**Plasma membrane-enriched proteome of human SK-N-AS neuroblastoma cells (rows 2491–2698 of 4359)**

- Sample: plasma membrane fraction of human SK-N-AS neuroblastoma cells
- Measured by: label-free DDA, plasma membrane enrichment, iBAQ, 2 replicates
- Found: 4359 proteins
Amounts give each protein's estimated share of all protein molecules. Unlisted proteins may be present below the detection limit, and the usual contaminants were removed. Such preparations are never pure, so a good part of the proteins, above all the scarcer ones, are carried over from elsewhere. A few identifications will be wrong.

symbol	protein_name	share (ppm)	found_in
DNAJB6	DnaJ homolog subfamily B member 6	16	2/2
ABCB8	Mitochondrial potassium channel ATP-binding subunit	16	2/2
PMPCA	Mitochondrial-processing peptidase subunit alpha	16	2/2
HNRNPUL2	Heterogeneous nuclear ribonucleoprotein U-like protein 2	16	2/2
SEPTIN8	Septin-8	16	2/2
GPAT4	Glycerol-3-phosphate acyltransferase 4	16	2/2
SMARCE1	SWI/SNF-related matrix-associated actin-dependent regulator of chromatin subfamily E member 1	16	2/2
SRSF10	Serine/arginine-rich splicing factor 10	16	1/2
CDK1	Cyclin-dependent kinase 1	16	2/2
AMFR	E3 ubiquitin-protein ligase AMFR	16	2/2
POLR2G	DNA-directed RNA polymerase II subunit RPB7	16	1/2
PCM1	Pericentriolar material 1 protein	16	2/2
PLXNA2	Plexin-A2	16	2/2
PLCB3	1-phosphatidylinositol 4,5-bisphosphate phosphodiesterase beta-3	16	2/2
MITD1	MIT domain-containing protein 1	16	2/2
NSUN5	28S rRNA (cytosine-C(5))-methyltransferase	16	2/2
NCKAP1	Nck-associated protein 1	16	2/2
LAPTM4B	Lysosomal-associated transmembrane protein 4B	16	1/2
RANGAP1	Ran GTPase-activating protein 1	16	2/2
PEA15	Astrocytic phosphoprotein PEA-15	16	2/2
KRR1	KRR1 small subunit processome component homolog	16	1/2
TMEM38B	Trimeric intracellular cation channel type B	16	2/2
ADD1	Alpha-adducin	16	2/2
BCKDK	Branched-chain alpha-ketoacid dehydrogenase kinase	16	2/2
GNPDA1	Glucosamine-6-phosphate deaminase 1	16	2/2
ASPHD1	Aspartate beta-hydroxylase domain-containing protein 1	16	2/2
CHD4	Chromodomain-helicase-DNA-binding protein 4	16	2/2
TMEM184A	Transmembrane protein 184A	16	2/2
STAT3	Signal transducer and activator of transcription 3	16	2/2
THBS3	Thrombospondin-3	16	2/2
PTPRS	Receptor-type tyrosine-protein phosphatase S	16	2/2
CSNK1A1/CSNK1A1L	Casein kinase I isoform alpha	15	2/2
ADCY6	Adenylate cyclase type 6	15	2/2
TTC7A	Tetratricopeptide repeat protein 7A	15	2/2
GLA	Alpha-galactosidase A	15	2/2
AKR1C3	Aldo-keto reductase family 1 member C3	15	1/2
SFT2D2	Vesicle transport protein SFT2B	15	1/2
TPI1	Triosephosphate isomerase	15	2/2
CTTN	Src substrate cortactin	15	2/2
TRIO	Triple functional domain protein	15	2/2
MMP2	72 kDa type IV collagenase	15	2/2
TBC1D23	TBC1 domain family member 23	15	1/2
EIF5	Eukaryotic translation initiation factor 5	15	2/2
RBM42	RNA-binding protein 42	15	2/2
SLC38A10	Solute carrier family 38 member 10	15	2/2
BTN3A2	Butyrophilin subfamily 3 member A2	15	2/2
ACO2	Aconitate hydratase, mitochondrial	15	2/2
GPR107	Protein GPR107	15	2/2
TMEM87B	Transmembrane protein 87B	15	2/2
EIF4A2	Eukaryotic initiation factor 4A-II	15	2/2
DCUN1D3	DCN1-like protein 3	15	2/2
GALNS	N-acetylgalactosamine-6-sulfatase	15	2/2
ALDH3B1	Aldehyde dehydrogenase family 3 member B1	15	2/2
DNAJC10	DnaJ homolog subfamily C member 10	15	2/2
EIF2AK2	Interferon-induced, double-stranded RNA-activated protein kinase	15	2/2
UTRN	Utrophin	15	2/2
DTD1	D-aminoacyl-tRNA deacylase 1	15	2/2
ESD	S-formylglutathione hydrolase	15	2/2
TMEM175	Endosomal/lysosomal proton channel TMEM175	15	1/2
HEATR1	HEAT repeat-containing protein 1	15	2/2
ARHGEF2	Rho guanine nucleotide exchange factor 2	15	2/2
YARS1	Tyrosine--tRNA ligase, cytoplasmic	15	2/2
EIF3D	Eukaryotic translation initiation factor 3 subunit D	15	2/2
ACOT13	Acyl-coenzyme A thioesterase 13	15	1/2
VBP1	Prefoldin subunit 3	15	2/2
BOP1	Ribosome biogenesis protein BOP1	15	2/2
C3orf80	Uncharacterized membrane protein C3orf80	15	1/2
TIMM10B	Mitochondrial import inner membrane translocase subunit Tim10 B	15	1/2
MYRFL	Myelin regulatory factor-like protein	15	2/2
URB1	Nucleolar pre-ribosomal-associated protein 1	15	2/2
UBXN1	UBX domain-containing protein 1	15	2/2
TRIM32	E3 ubiquitin-protein ligase TRIM32	15	2/2
CSTF2	Cleavage stimulation factor subunit 2	15	2/2
NBAS	NBAS subunit of NRZ tethering complex	15	2/2
USP30	Ubiquitin carboxyl-terminal hydrolase 30	15	2/2
CD276	CD276 antigen	15	2/2
COQ6	Ubiquinone biosynthesis monooxygenase COQ6, mitochondrial	15	2/2
ZDHHC18	Palmitoyltransferase ZDHHC18	15	2/2
PBX1/PBX2	Pre-B-cell leukemia transcription factor 1	15	2/2
NOL3	Nucleolar protein 3	15	1/2
TARS1	Threonine--tRNA ligase 1, cytoplasmic	15	2/2
FUBP1	Far upstream element-binding protein 1	14	2/2
CAVIN1	Caveolae-associated protein 1	14	2/2
IDH3B	Isocitrate dehydrogenase [NAD] subunit beta, mitochondrial	14	2/2
WDR91	WD repeat-containing protein 91	14	1/2
SPRED2	Sprouty-related, EVH1 domain-containing protein 2	14	2/2
SLC26A11	Sodium-independent sulfate anion transporter	14	2/2
SLC6A8	Sodium- and chloride-dependent creatine transporter 1	14	2/2
SYMPK	Symplekin	14	2/2
GMFB	Glia maturation factor beta	14	2/2
TMPPE	Transmembrane protein with metallophosphoesterase domain	14	1/2
RAB39A	Ras-related protein Rab-39A	14	2/2
C6orf89	Bombesin receptor-activated protein C6orf89	14	2/2
NAPG	Gamma-soluble NSF attachment protein	14	2/2
DYNLRB1/DYNLRB2	Dynein light chain roadblock-type 1	14	1/2
DNAJC25	DnaJ homolog subfamily C member 25	14	2/2
ROBO1	Roundabout homolog 1	14	2/2
TUBG1/TUBG2	Tubulin gamma-1 chain	14	2/2
HNRNPH3	Heterogeneous nuclear ribonucleoprotein H3	14	1/2
TIMP1	Metalloproteinase inhibitor 1	14	2/2
BLOC1S2	Biogenesis of lysosome-related organelles complex 1 subunit 2	14	1/2
GBF1	Golgi-specific brefeldin A-resistance guanine nucleotide exchange factor 1	14	2/2
MAPRE1	Microtubule-associated protein RP/EB family member 1	14	2/2
RAB27B	Ras-related protein Rab-27B	14	1/2
TMEM120A	Transmembrane protein 120A	14	2/2
ALDH1B1	Aldehyde dehydrogenase X, mitochondrial	14	2/2
EIF3A	Eukaryotic translation initiation factor 3 subunit A	14	2/2
MRPL34	Large ribosomal subunit protein bL34m	14	1/2
DTX3L	E3 ubiquitin-protein ligase DTX3L	14	2/2
FADS3	Fatty acid desaturase 3	14	2/2
PPFIBP1	Liprin-beta-1	14	2/2
ERBB2	Receptor tyrosine-protein kinase erbB-2	14	2/2
MGAT5	Alpha-1,6-mannosylglycoprotein 6-beta-N-acetylglucosaminyltransferase A	14	2/2
SMARCA4	SWI/SNF-related matrix-associated actin-dependent regulator of chromatin subfamily A member 4	14	2/2
GARS1	Glycine--tRNA ligase	14	2/2
RMND1	Required for meiotic nuclear division protein 1 homolog	14	2/2
DNAJC17	DnaJ homolog subfamily C member 17	14	1/2
GET4	Golgi to ER traffic protein 4 homolog	14	2/2
RNPEP	Aminopeptidase B	14	2/2
BZW1	eIF5-mimic protein 2	14	2/2
PWP2	Periodic tryptophan protein 2 homolog	14	2/2
WDR26	WD repeat-containing protein 26	14	2/2
TPCN1	Two pore channel protein 1	14	2/2
MCM3	DNA replication licensing factor MCM3	14	2/2
SMAP	Small acidic protein	14	1/2
SYNJ1	Synaptojanin-1	14	2/2
TMEM219	Insulin-like growth factor-binding protein 3 receptor	14	1/2
ACOT9	Acyl-coenzyme A thioesterase 9, mitochondrial	14	2/2
MRGBP	MRG/MORF4L-binding protein	14	2/2
SLC25A51	Mitochondrial nicotinamide adenine dinucleotide transporter SLC25A51	14	2/2
RTN4R	Reticulon-4 receptor	14	2/2
LPL	Lipoprotein lipase	14	2/2
CNOT7	CCR4-NOT transcription complex subunit 7	14	2/2
MCTS1	Malignant T-cell-amplified sequence 1	14	2/2
NOP9	Nucleolar protein 9	14	2/2
DDX50	ATP-dependent RNA helicase DDX50	14	2/2
VCAM1	Vascular cell adhesion protein 1	14	2/2
SNRPA	U1 small nuclear ribonucleoprotein A	13	1/2
ZRANB2	Zinc finger Ran-binding domain-containing protein 2	13	2/2
SRRM1	Serine/arginine repetitive matrix protein 1	13	2/2
PSMD4	26S proteasome non-ATPase regulatory subunit 4	13	2/2
STIM1	Stromal interaction molecule 1	13	2/2
SEC62	Translocation protein SEC62	13	1/2
POLG2	DNA polymerase subunit gamma-2	13	2/2
MAPRE2	Microtubule-associated protein RP/EB family member 2	13	1/2
TNPO1	Transportin-1	13	2/2
LEMD2	LEM domain-containing protein 2	13	2/2
HSPBP1	Hsp70-binding protein 1	13	2/2
PRPF40A	Pre-mRNA-processing factor 40 homolog A	13	2/2
SLC25A26	Mitochondrial S-adenosylmethionine carrier protein	13	1/2
RSU1	Ras suppressor protein 1	13	2/2
SUGT1	Protein SGT1 homolog	13	2/2
TMEM115	Transmembrane protein 115	13	1/2
DDX52	Probable ATP-dependent RNA helicase DDX52	13	2/2
TGOLN2	Trans-Golgi network integral membrane protein 2	13	2/2
CCDC134	Coiled-coil domain-containing protein 134	13	2/2
DNAJB1	DnaJ homolog subfamily B member 1	13	2/2
ABHD13	Protein ABHD13	13	1/2
HSDL2	Hydroxysteroid dehydrogenase-like protein 2	13	2/2
G3BP2	Ras GTPase-activating protein-binding protein 2	13	2/2
COMMD5	COMM domain-containing protein 5	13	1/2
MFSD14A	Hippocampus abundant transcript 1 protein	13	1/2
GOLGA3	Golgin subfamily A member 3	13	2/2
SETDB1	Histone-lysine N-methyltransferase SETDB1	13	2/2
SENP3	Sentrin-specific protease 3	13	2/2
EIF3H	Eukaryotic translation initiation factor 3 subunit H	13	2/2
GPX1	Glutathione peroxidase 1	13	2/2
CHMP2B	Charged multivesicular body protein 2b	13	1/2
SIL1	Nucleotide exchange factor SIL1	13	2/2
SLC46A1	Proton-coupled folate transporter	13	1/2
CFL2	Cofilin-2	13	2/2
INTS3	Integrator complex subunit 3	13	2/2
TM7SF3	Transmembrane 7 superfamily member 3	13	2/2
PLIN3	Perilipin-3	13	2/2
NPLOC4	Nuclear protein localization protein 4 homolog	13	2/2
TRAPPC6B	Trafficking protein particle complex subunit 6B	13	2/2
INPP5K	Inositol polyphosphate 5-phosphatase K	13	2/2
PARN	Poly(A)-specific ribonuclease PARN	13	2/2
TRAPPC1	Trafficking protein particle complex subunit 1	13	2/2
TBL1XR1	F-box-like/WD repeat-containing protein TBL1XR1	13	2/2
BROX	BRO1 domain-containing protein BROX	13	2/2
CIAO1	Probable cytosolic iron-sulfur protein assembly protein CIAO1	13	2/2
SSB	Lupus La protein	13	2/2
GLT8D1	Glycosyltransferase 8 domain-containing protein 1	13	2/2
MAGEC1	Melanoma-associated antigen C1	12	2/2
EEPD1	Endonuclease/exonuclease/phosphatase family domain-containing protein 1	12	2/2
ALG12	Dol-P-Man:Man(7)GlcNAc(2)-PP-Dol alpha-1,6-mannosyltransferase	12	2/2
COL5A1	Collagen alpha-1(V) chain	12	2/2
PCDHGA11	Protocadherin gamma-A11	12	2/2
KLC1	Kinesin light chain 1	12	2/2
DNAJB4	DnaJ homolog subfamily B member 4	12	1/2
RRP1	Ribosomal RNA processing protein 1 homolog A	12	2/2
NUP58	Nucleoporin p58/p45	12	1/2
PTPRK	Receptor-type tyrosine-protein phosphatase kappa	12	2/2
ISG15	Ubiquitin-like protein ISG15	12	2/2
UBA2	SUMO-activating enzyme subunit 2	12	2/2
STBD1	Starch-binding domain-containing protein 1	12	2/2
SEC23IP	SEC23-interacting protein	12	2/2
TMEM181	Transmembrane protein 181	12	2/2
TXNRD1	Thioredoxin reductase 1, cytoplasmic	12	2/2
HTRA2	Serine protease HTRA2, mitochondrial	12	2/2
ABCC5	ATP-binding cassette sub-family C member 5	12	2/2
KCNH8	Voltage-gated delayed rectifier potassium channel KCNH8	12	1/2
ZDHHC4	Palmitoyltransferase ZDHHC4	12	1/2
OCLN	Occludin	12	2/2
VPS18	Vacuolar protein sorting-associated protein 18 homolog	12	2/2
XRN2	5'-3' exoribonuclease 2	12	2/2
WASHC4	WASH complex subunit 4	12	2/2